## Proteins in a plasmodesmata-enriched cell wall fraction from leaves of wild-type Arabidopsis thaliana Col-0 [1-254 of 2291]

Fully developed leaves of wild-type Arabidopsis thaliana (Columbia-0) were used to prepare cell wall extracts enriched in plasmodesmata, the membrane-lined pores that connect neighbouring plant cells. Inside each pore, the endoplasmic reticulum comes into close contact with the plasma membrane. The extracted proteins were digested with trypsin and identified by label-free mass spectrometry.

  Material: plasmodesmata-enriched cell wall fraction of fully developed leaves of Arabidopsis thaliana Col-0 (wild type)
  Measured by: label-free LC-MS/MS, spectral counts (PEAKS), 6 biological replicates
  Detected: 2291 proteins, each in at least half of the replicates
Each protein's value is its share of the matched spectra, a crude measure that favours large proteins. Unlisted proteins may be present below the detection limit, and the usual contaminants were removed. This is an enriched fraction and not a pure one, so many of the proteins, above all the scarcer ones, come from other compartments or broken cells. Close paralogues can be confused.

1. Granule-bound starch synthase 1, chloroplastic/amyloplastic (GBSS1) [17000 ppm]
2. Ribulose bisphosphate carboxylase large chain (rbcL) [10000 ppm]
3. Germin-like protein subfamily 3 member 1 (GLP1) [9700 ppm]
4. Alpha-xylosidase 1 (XYL1) [8000 ppm]
5. Ribulose bisphosphate carboxylase/oxygenase activase, chloroplastic (RCA) [7600 ppm]
6. HAD superfamily, subfamily IIIB acid phosphatase (AT5G44020.1) [6800 ppm]
7. ATP synthase subunit beta, chloroplastic (atpB) [6600 ppm]
8. Germin-like protein subfamily 3 member 3 (GER3) [5500 ppm]
9. EP1-like glycoprotein 2 (At1g78830) [5400 ppm]
10. Ribulose bisphosphate carboxylase small subunit 1A, chloroplastic (RBCS-1A) [5000 ppm]
11. BIIDXI-like protein At5g11420 (At5g11420) [4700 ppm]
12. Beta-glucosidase 44 (BGLU44) [4400 ppm]
13. light-harvesting chlorophyll-protein complex II subunit B1 (AT2G34430.1) [4200 ppm]
14. Small ribosomal subunit protein eS1z (RPS3AA) [4200 ppm]
15. Amine oxidase [copper-containing] alpha 2, peroxisomal (CuAOalpha2) [3900 ppm]
16. EP1-like glycoprotein 3 (At1g78850) [3900 ppm]
17. Phospholipase D alpha 1 (PLDALPHA1) [3900 ppm]
18. DEAD-box ATP-dependent RNA helicase 3, chloroplastic (RH3) [3700 ppm]
19. Alpha-glucan phosphorylase 2, cytosolic (PHS2) [3700 ppm]
20. Peroxidase 12 (PER12) [3700 ppm]
21. Protein LIKE EARLY STARVATION, chloroplastic (LESV) [3600 ppm]
22. GTP binding Elongation factor Tu family protein (AT1G07920) [3500 ppm]
23. Photosystem II CP43 reaction center protein (psbC) [3500 ppm]
24. Large ribosomal subunit protein uL3z (ARP1) [3400 ppm]
25. Glycolate oxidase 1 (GLO1) [3300 ppm]
26. Glycosyl hydrolase family protein (AT5G20950) [3200 ppm]
27. Photosystem II CP47 reaction center protein (psbB) [3100 ppm]
28. Glyceraldehyde-3-phosphate dehydrogenase GAPA1, chloroplastic (GAPA1) [3100 ppm]
29. ATP synthase subunit alpha, chloroplastic (atpA) [3100 ppm]
30. Chlorophyll a-b binding protein CP26, chloroplastic (LHCB5) [3100 ppm]
31. Oxygen-evolving enhancer protein 1-1, chloroplastic (PSBO1) [3100 ppm]
32. Subtilisin-like protease SBT1.8 (SBT1.8) [3000 ppm]
33. Large ribosomal subunit protein uL2cz/uL2cy (rpl2-A) [3000 ppm]
34. Starch synthase 2, chloroplastic/amyloplastic (SS2) [2900 ppm]
35. Dynamin-2B (DRP2B) [2900 ppm]
36. Beta carbonic anhydrase 1, chloroplastic (BCA1) [2800 ppm]
37. Protein SIEVE ELEMENT OCCLUSION A (SEOA) [2800 ppm]
38. Glucan endo-1,3-beta-glucosidase 10 (At5g42100) [2700 ppm]
39. Large ribosomal subunit protein eL20y (RPL18AB) [2700 ppm]
40. Small ribosomal subunit protein uS4c (rps4) [2700 ppm]
41. HAD superfamily, subfamily IIIB acid phosphatase (At1g04040) [2700 ppm]
42. 4-alpha-glucanotransferase DPE2 (DPE2) [2700 ppm]
43. Glutamine synthetase, chloroplastic/mitochondrial (GLN2) [2600 ppm]
44. Heat shock 70 kDa protein 1 (HSP70-1) [2600 ppm]
45. Leucine-rich repeat (LRR) family protein (At3g20820) [2500 ppm]
46. SKU5-similar 6 (At1g41830) [2500 ppm]
47. Probable alpha-mannosidase At5g13980 (At5g13980) [2500 ppm]
48. Leucine-rich repeat (LRR) family protein (At1g49750) [2500 ppm]
49. Fructose-bisphosphate aldolase 2, chloroplastic (FBA2) [2500 ppm]
50. Transketolase-1, chloroplastic (TKL-1) [2400 ppm]
51. ATP synthase epsilon chain, chloroplastic (atpE) [2400 ppm]
52. Multiple C2 domain and transmembrane region protein 6 (MCTP6) [2400 ppm]
53. GDSL esterase/lipase ESM1 (ESM1) [2400 ppm]
54. Putative glycosyl hydrolase of unknown function (DUF1680) (At5g12950) [2300 ppm]
55. Large ribosomal subunit protein eL18x (RPL18C) [2300 ppm]
56. Leucine-rich repeat (LRR) family protein (At1g33590) [2300 ppm]
57. EP1-like glycoprotein 1 (At1g78820) [2300 ppm]
58. Phragmoplastin DRP1A (DRP1A) [2200 ppm]
59. Small ribosomal subunit protein eS8z (RPS8A) [2200 ppm]
60. DEK domain-containing chromatin-associated protein 3 (DEK3) [2200 ppm]
61. Putative DNA-binding protein At1g48610 (At1g48610) [2200 ppm]
62. Photosystem I P700 chlorophyll a apoprotein A2 (psaB) [2200 ppm]
63. Photosystem I reaction center subunit II-2, chloroplastic (PSAD2/psaD1) [2200 ppm]
64. Large ribosomal subunit protein uL4z (RPL4A) [2100 ppm]
65. 2-Cys peroxiredoxin BAS1, chloroplastic (BAS1) [2100 ppm]
66. SAP domain-containing protein (AT4G39680) [2000 ppm]
67. Protein PLASTID TRANSCRIPTIONALLY ACTIVE 16, chloroplastic (PTAC16) [2000 ppm]
68. Chaperone protein ClpC1, chloroplastic (CLPC1) [2000 ppm]
69. Glycine-rich protein 3 (GRP3) [2000 ppm]
70. Small ribosomal subunit protein eS4z (RPS4A/RPS4B) [2000 ppm]
71. Eukaryotic aspartyl protease family protein (At5g07030) [2000 ppm]
72. Subtilisin-like protease SBT3.13 (SBT3.13) [2000 ppm]
73. Chlorophyll a-b binding protein CP29.2, chloroplastic (LHCB4.2) [1900 ppm]
74. Photosystem II D2 protein (psbD) [1900 ppm]
75. Catalase-3 (CAT3) [1900 ppm]
76. rRNA 2'-O-methyltransferase fibrillarin 1 (FIB1) [1900 ppm]
77. homolog of nucleolar protein NOP56 (At1g56110) [1900 ppm]
78. Eukaryotic aspartyl protease family protein (AT3G52500.1) [1900 ppm]
79. Subtilisin-like protease SBT1.2 (SBT1.2) [1900 ppm]
80. Glutamate--glyoxylate aminotransferase 1 (GGAT1) [1900 ppm]
81. Chloroplast stem-loop binding protein of 41 kDa b, chloroplastic (CSP41B) [1900 ppm]
82. Histone H4 (At1g07660) [1900 ppm]
83. FT-interacting protein 4 (FTIP4) [1800 ppm]
84. Chlorophyll a-b binding protein 4, chloroplastic (LHCA4) [1800 ppm]
85. ATP synthase subunit beta-1, mitochondrial (At5g08670/At5g08690) [1800 ppm]
86. ATP synthase subunit delta, chloroplastic (ATPD) [1800 ppm]
87. Proline--tRNA ligase, cytoplasmic (At3g62120) [1800 ppm]
88. Phragmoplastin DRP1E (DRP1E) [1800 ppm]
89. Ribulose bisphosphate carboxylase small subunit 3B, chloroplastic (RBCS-3B/RBCS-2B) [1800 ppm]
90. Glyceraldehyde-3-phosphate dehydrogenase GAPC2, cytosolic (GAPC2) [1800 ppm]
91. signal recognition particle-related / SRP-related (At5g61970) [1800 ppm]
92. LOCATED IN: cell wall, plant-type cell wall (At1g21670) [1800 ppm]
93. Photosystem I chlorophyll a/b-binding protein 3-1, chloroplastic (LHCA3) [1800 ppm]
94. SKU5 similar 4 (AT4G22010.1) [1800 ppm]
95. Elongation factor Tu, chloroplastic (TUFA) [1800 ppm]
96. 1,4-alpha-glucan-branching enzyme 2-2, chloroplastic/amyloplastic (SBE2.2) [1700 ppm]
97. Fructose-bisphosphate aldolase 8, cytosolic (FBA8) [1700 ppm]
98. Photosystem I reaction center subunit XI, chloroplastic (PSAL) [1700 ppm]
99. Probable histone H2A variant 3 (At1g52740) [1700 ppm]
100. Glyceraldehyde-3-phosphate dehydrogenase GAPB, chloroplastic (GAPB) [1700 ppm]
101. Small ribosomal subunit protein uS11z (RPS14A) [1700 ppm]
102. Heat shock 70 kDa protein 6, chloroplastic (HSP70-6) [1700 ppm]
103. SRP72 RNA-binding domain (At1g67680) [1600 ppm]
104. Purple acid phosphatase 10 (PAP10) [1600 ppm]
105. Chaperonin 60 subunit alpha 1, chloroplastic (CPN60A1) [1600 ppm]
106. Subtilisin-like protease SBT1.6 (SBT1.6) [1600 ppm]
107. Phosphoribulokinase, chloroplastic (At1g32060) [1600 ppm]
108. Phosphoglycerate kinase 1, chloroplastic (PGK1) [1600 ppm]
109. Small ribosomal subunit protein eS1y (RPS3AB) [1600 ppm]
110. Ferredoxin--NADP reductase, leaf isozyme 1, chloroplastic (LFNR1) [1500 ppm]
111. Lipoxygenase 2, chloroplastic (LOX2) [1500 ppm]
112. Elongation factor 2 (LOS1) [1500 ppm]
113. 5-methyltetrahydropteroyltriglutamate--homocysteine methyltransferase 1 (MS1) [1500 ppm]
114. Large ribosomal subunit protein uL6z/uL6y (RPL9B) [1500 ppm]
115. rRNA biogenesis protein RRP5 (RRP5) [1500 ppm]
116. Chaperonin 60 subunit beta 1, chloroplastic (CPN60B1) [1500 ppm]
117. Probable pectate lyase 22 (At5g63180) [1500 ppm]
118. SKU5 similar 5 (At1g76160) [1500 ppm]
119. Small ribosomal subunit protein uS11c (rps11) [1500 ppm]
120. Starch synthase 1, chloroplastic/amyloplastic (SS1) [1500 ppm]
121. Protein CLMP1 (CLMP1) [1500 ppm]
122. Probable pectinesterase/pectinesterase inhibitor 35 (PME35) [1400 ppm]
123. O-Glycosyl hydrolases family 17 protein (At3g07320) [1400 ppm]
124. Serine hydroxymethyltransferase 1, mitochondrial (SHM1) [1400 ppm]
125. Small ribosomal subunit protein uS4z (RPS9B) [1400 ppm]
126. Large ribosomal subunit protein eL32z (RPL32A) [1400 ppm]
127. Malate dehydrogenase 2, peroxisomal (PMDH2) [1400 ppm]
128. Serine carboxypeptidase-like 34 (SCPL34) [1400 ppm]
129. NDR1/HIN1-like protein 1 (NHL1) [1400 ppm]
130. Large ribosomal subunit protein uL30y (RPL7B) [1400 ppm]
131. Large ribosomal subunit protein uL6c (RPL6) [1400 ppm]
132. Alpha-L-fucosidase 2 (FUC95A) [1400 ppm]
133. Calcium sensing receptor, chloroplastic (CAS) [1400 ppm]
134. Subtilisin-like protease SBT5.3 (AIR3) [1400 ppm]
135. Histone H2B.11 (At5g59910) [1400 ppm]
136. Clathrin heavy chain 2 (CHC2) [1400 ppm]
137. eukaryotic translation initiation factor 2 (eIF-2) family protein (At1g76810) [1400 ppm]
138. Subtilisin-like protease SBT1.7 (SBT1.7) [1400 ppm]
139. Ubiquitin-ribosomal protein eS31y fusion protein (RPS27AB) [1400 ppm]
140. Large ribosomal subunit protein uL2z (RPL8A) [1400 ppm]
141. V-type proton ATPase catalytic subunit A (VHA-A) [1400 ppm]
142. Beta-galactosidase 10 (BGAL10) [1400 ppm]
143. Beta-galactosidase 8 (BGAL8) [1400 ppm]
144. Tubulin beta-6 chain (TUBB6) [1300 ppm]
145. Glutathione hydrolase 1 (GGT1) [1300 ppm]
146. light harvesting complex photosystem II subunit 6 (AT1G15820.1) [1300 ppm]
147. glycine-rich protein (At1g27090) [1300 ppm]
148. Cytochrome f (petA) [1300 ppm]
149. Berberine bridge enzyme-like 19 (At4g20830) [1300 ppm]
150. Leucine-rich repeat extensin-like protein 3 (LRX3) [1300 ppm]
151. Fructose-bisphosphate aldolase 1, chloroplastic (FBA1) [1300 ppm]
152. Large ribosomal subunit protein eL19x (RPL19A) [1300 ppm]
153. H/ACA ribonucleoprotein complex subunit 4 (CBF5) [1300 ppm]
154. THO complex subunit 4C (ALY3) [1300 ppm]
155. Mitochondrial outer membrane protein porin 1 (VDAC1) [1300 ppm]
156. Peroxidase 47 (PER47) [1300 ppm]
157. Large ribosomal subunit protein uL1c (RPL1) [1300 ppm]
158. Ferredoxin-dependent glutamate synthase 1, chloroplastic/mitochondrial (GLU1) [1300 ppm]
159. Alba DNA/RNA-binding protein (At1g76010) [1300 ppm]
160. tubulin beta chain 2 (AT5G62690.1) [1200 ppm]
161. Large ribosomal subunit protein uL3c (RPL3A) [1200 ppm]
162. Protein SIEVE ELEMENT OCCLUSION B (SEOB) [1200 ppm]
163. N-terminal acetyltransferase A complex auxiliary subunit NAA15 (NAA15) [1200 ppm]
164. DEK domain-containing chromatin-associated protein 4 (DEK4) [1200 ppm]
165. Probable elongation factor 1-gamma 2 (At1g57720) [1200 ppm]
166. DEAD-box ATP-dependent RNA helicase 37 (RH37) [1200 ppm]
167. Probable xyloglucan endotransglucosylase/hydrolase protein 7 (XTH7) [1200 ppm]
168. ATPase 1, plasma membrane-type (AHA1) [1200 ppm]
169. ATP synthase gamma chain 1, chloroplastic (ATPC1) [1200 ppm]
170. Large ribosomal subunit protein uL5c (RPL5) [1200 ppm]
171. Large ribosomal subunit protein eL14y (RPL14B) [1200 ppm]
172. Small ribosomal subunit protein uS8c (rps8) [1200 ppm]
173. 14-3-3-like protein GF14 phi (GRF4) [1200 ppm]
174. Nucleosome assembly protein 1;2 (NAP1;2) [1200 ppm]
175. Photosystem II protein D1 (psbA) [1200 ppm]
176. Small ribosomal subunit protein uS15z (RPS13A) [1200 ppm]
177. Glycerate dehydrogenase HPR, peroxisomal (HPR) [1200 ppm]
178. Chlorophyll a-b binding protein 2.4, chloroplastic (LHCB2.4) [1200 ppm]
179. Dynamin-2A (DRP2A) [1200 ppm]
180. Phragmoplastin DRP1C (DRP1C) [1200 ppm]
181. Small ribosomal subunit protein eS26z (RPS26B) [1200 ppm]
182. Large ribosomal subunit protein bL9c (RPL9) [1200 ppm]
183. Large ribosomal subunit protein eL6z (RPL6A) [1200 ppm]
184. Actin-8 (ACT8/ACT2) [1200 ppm]
185. Small ribosomal subunit protein uS13c (RPS13) [1200 ppm]
186. Berberine bridge enzyme-like 16 (At2g34810) [1200 ppm]
187. Large ribosomal subunit protein uL16c (rpl16) [1200 ppm]
188. Probable histone H2A.7 (At5g59870) [1200 ppm]
189. ATP synthase subunit b, chloroplastic (atpF) [1100 ppm]
190. Large ribosomal subunit protein uL15c (RPL15) [1100 ppm]
191. Beta-D-glucopyranosyl abscisate beta-glucosidase (BGLU18) [1100 ppm]
192. Beta-galactosidase 2 (BGAL2) [1100 ppm]
193. P-loop containing nucleoside triphosphate hydrolases superfamily protein (At5g35970) [1100 ppm]
194. Small ribosomal subunit protein eS7x (RPS7C) [1100 ppm]
195. Heat shock protein 90-3 (HSP90-3) [1100 ppm]
196. Small ribosomal subunit protein uS5x (RPS2C) [1100 ppm]
197. Large ribosomal subunit protein eL13z (RPL13B) [1100 ppm]
198. Expansin-A6 (EXPA6) [1100 ppm]
199. Glycosyl hydrolases family 31 protein (AT5G11720.1) [1100 ppm]
200. Germin-like protein subfamily 2 member 1 (GLP4) [1100 ppm]
201. Protein MODIFIER OF SNC1 1 (MOS1) [1100 ppm]
202. Sedoheptulose-1,7-bisphosphatase, chloroplastic (At3g55800) [1100 ppm]
203. ATPase, F1 complex, alpha subunit protein (At2g07698) [1100 ppm]
204. Serine--glyoxylate aminotransferase (AGT1) [1100 ppm]
205. Fructose-bisphosphate aldolase 5, cytosolic (FBA5) [1100 ppm]
206. Aspartyl protease AED3 (AED3) [1100 ppm]
207. Cytochrome b6-f complex iron-sulfur subunit, chloroplastic (petC) [1100 ppm]
208. Catalase-2 (CAT2) [1100 ppm]
209. ATP-dependent zinc metalloprotease FTSH 2, chloroplastic (FTSH2) [1100 ppm]
210. ABC transporter G family member 36 (ABCG36) [1100 ppm]
211. Protein ASPARTIC PROTEASE IN GUARD CELL 1 (ASPG1) [1100 ppm]
212. Large ribosomal subunit protein uL10y (RPP0B) [1100 ppm]
213. Acetyl-coenzyme A carboxylase carboxyl transferase subunit alpha, chloroplastic (CAC3) [1100 ppm]
214. Heavy metal transport/detoxification superfamily protein (At4g16380) [1100 ppm]
215. Probable pectate lyase 1 (At1g04680) [1000 ppm]
216. Protein RISC-INTERACTING CLEARING 3'-5' EXORIBONUCLEASE 1 (RICE1) [1000 ppm]
217. Pre-mRNA-processing-splicing factor 8A (PRP8A) [1000 ppm]
218. Large ribosomal subunit protein bL31c (RPL31) [1000 ppm]
219. Probable histone H2AXa (At1g08880/At1g54690) [1000 ppm]
220. Photosystem I reaction center subunit III, chloroplastic (PSAF) [1000 ppm]
221. Probable pectate lyase 20 (At5g48900) [1000 ppm]
222. Small ribosomal subunit protein bTHXc (RPS31) [1000 ppm]
223. Late embryogenesis abundant (LEA) hydroxyproline-rich glycoprotein family (At3g52470) [1000 ppm]
224. Large ribosomal subunit protein uL23cz/uL23cy (rpl23-A) [1000 ppm]
225. GDSL esterase/lipase At1g29670 (At1g29670) [1000 ppm]
226. Serine carboxypeptidase-like 46 (SCPL46) [1000 ppm]
227. Chitinase-like protein 1 (CTL1) [1000 ppm]
228. Photosystem II 22 kDa protein, chloroplastic (PSBS) [1000 ppm]
229. Large ribosomal subunit protein uL4c (RPL4) [990 ppm]
230. Chloroplast stem-loop binding protein of 41 kDa a, chloroplastic (CSP41A) [990 ppm]
231. Fasciclin-like arabinogalactan protein 16 (FLA16) [990 ppm]
232. Probable pectate lyase 8 (At3g07010) [990 ppm]
233. Thiamine thiazole synthase, chloroplastic (THI1) [990 ppm]
234. Actin-7 (ACT7) [980 ppm]
235. RNA-binding (RRM/RBD/RNP motifs) family protein (AT5G40490.1) [980 ppm]
236. alpha/beta-Hydrolases superfamily protein (At2g24280) [980 ppm]
237. Beta-galactosidase 6 (BGAL6) [980 ppm]
238. Protein REDUCED CHLOROPLAST COVERAGE 1 (REC1) [980 ppm]
239. Beta-hexosaminidase 3 (HEXO3) [980 ppm]
240. Protein MET1, chloroplastic (MET1) [970 ppm]
241. GDSL esterase/lipase At1g29660 (At1g29660) [970 ppm]
242. Large ribosomal subunit protein uL5z (RPL11A/RPL11B) [970 ppm]
243. Serine carboxypeptidase-like 35 (SCPL35) [960 ppm]
244. Malate dehydrogenase 1, cytoplasmic (MDH1) [960 ppm]
245. Polygalacturonase inhibitor 2 (PGIP2) [960 ppm]
246. Small ribosomal subunit protein uS3z (RPS3A) [950 ppm]
247. Serine carboxypeptidase 24 (SCPL24) [950 ppm]
248. Large ribosomal subunit protein uL13c (RPL13) [950 ppm]
249. Glutamine synthetase cytosolic isozyme 1-2 (GLN1-2) [950 ppm]
250. Small ribosomal subunit protein uS2z (RPSaA) [950 ppm]
251. 20 kDa chaperonin, chloroplastic (CPN20) [950 ppm]
252. Plastid-lipid-associated protein 6, chloroplastic (PAP6) [940 ppm]
253. Probable pectate lyase 18 (At4g24780) [940 ppm]
254. Xyloglucan endotransglucosylase/hydrolase protein 4 (XTH4) [940 ppm]

The list mixes typical secreted and wall proteins with the leaf's most abundant chloroplast proteins. The wall proteins include germin-like proteins, alpha-xylosidase 1, EP1-like glycoproteins, peroxidase 12, a subtilisin-like protease, SKU5-family oxidases and a glucan endo-1,3-beta-glucosidase of the kind that degrades callose. The chloroplast proteins include Rubisco, Rubisco activase, photosystem II core subunits, ATP synthase and starch-granule-bound starch synthase, so this is a crude fraction and not purified plasmodesmata. Values are each protein's share of the sample's spectra, not absolute amounts.